**WASHC1 (WASH complex subunit 1), Chlorocebus sabaeus [A0A0D9RIB8]**

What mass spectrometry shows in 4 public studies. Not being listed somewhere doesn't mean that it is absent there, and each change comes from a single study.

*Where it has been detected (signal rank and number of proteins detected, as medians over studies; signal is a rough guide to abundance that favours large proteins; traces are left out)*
  Vero E6 cells [rank 2100 of 5100 (2 studies, 1700 to 2400)]
  COS-7 cells [rank 2600 of 7900 (1 study)]
  Vero E6 cells (Chlorocebus sabaeus with Severe acute respiratory syndrome coronavirus 2) [rank 2100 of 4400 (3 studies, 1900 to 2300)]